**Feruloyltyramine**

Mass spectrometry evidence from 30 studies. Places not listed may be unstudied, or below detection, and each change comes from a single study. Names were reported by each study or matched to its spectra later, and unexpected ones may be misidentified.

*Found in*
fruit (Solanum lycopersicum)  3 studies
stem (Solanum lycopersicum)  2 studies
dried bulb powder (Allium cepa)  1 study
onion (Allium cepa)  1 study
several tissues (Allium macrostemon)  1 study
plant tissue (Astragalus membranaceus)  1 study
plant tissue (Bassia scoparia)  1 study
buffalo jerky (Bison bison with Piper nigrum)  1 study
plant tissue (Bletilla striata)  1 study
beef jerky (Bos taurus)  1 study
sausage (Bos taurus with Sus scrofa)  1 study
plant tissue (Calystegia hederacea)  1 study
fruit (Capsicum annuum)  1 study
flower (Capsicum annuum)  1 study
green chili pepper (Capsicum annuum)  1 study
plant tissue (Coptis chinensis)  1 study
pickles (Cucumis sativus)  1 study
plant extract (Cyrtopodium glutiniferum)  1 study
soy-based feed (Glycine max)  1 study
beer (Hordeum vulgare with Saccharomyces cerevisiae)  1 study
plant tissue (Lycium chinense)  1 study
silage (Medicago sativa)  1 study
leaf (Nicotiana benthamiana)  1 study
leaf (Ocimum basilicum)  1 study
seed (Papaver somniferum)  1 study
plant tissue (Perilla frutescens)  1 study
plant tissue (Persicaria chinensis)  1 study
fruit (Physalis peruviana)  1 study
leaf (Piper)  1 study
plant extract (Piper fimbriulatum)  1 study
plant extract (Piper nigrum)  1 study
plant tissue (Pleuropterus multiflorus)  1 study
plant tissue (Portulaca oleracea)  1 study
plant tissue (Rostellularia procumbens)  1 study
fruit core (Solanum lycopersicum)  1 study
fruit endocarp (Solanum lycopersicum)  1 study
leaf (Solanum lycopersicum)  1 study
fruit locular tissue (Solanum lycopersicum)  1 study
fruit mesocarp (Solanum lycopersicum)  1 study
fruit placenta (Solanum lycopersicum)  1 study
root (Solanum lycopersicum)  1 study
seed (Solanum lycopersicum)  1 study
seedling (Solanum lycopersicum)  1 study
fruit skin (Solanum lycopersicum)  1 study
tomato paste (Solanum lycopersicum)  1 study
ketchup (Solanum lycopersicum)  1 study
tomato (Solanum lycopersicum)  1 study
petiole (Solanum lycopersicum)  1 study
plant tissue (Solanum nigrum)  1 study
french fries (Solanum tuberosum)  1 study
tuber skin (Solanum tuberosum with Colletotrichum coccodes)  1 study
tuber (Solanum tuberosum)  1 study
several tissues (Solidago canadensis)  1 study
spicy raw tuna (Thunnus)  1 study
plant tissue (Vachellia farnesiana)  1 study
grape (Vitis vinifera)  1 study
young ear (Zea mays)  1 study
plant tissue (Zea mays)  1 study
several tissues (Zea mays)  1 study
soil (microbial community)  1 study
teriyaki sauce (microbial community)  1 study
hot pepper sauce (food fermentation metagenome)  1 study
salami (food fermentation metagenome)  1 study
cajun seasoning (food metagenome)  1 study
ramen seasoning (food metagenome)  1 study
fig jam (food metagenome)  1 study
crostini bread (food metagenome)  1 study
salad dressing (food metagenome)  1 study
prepared food (food metagenome)  1 study
pork stew (food metagenome)  1 study
Spanish rice (food metagenome)  1 study
beverage (various beverage source organisms)  1 study
food (various food source organisms)  1 study

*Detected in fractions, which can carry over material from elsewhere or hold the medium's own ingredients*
stromatolite barrage pool water, dissolved organic matter (microbial community)  1 study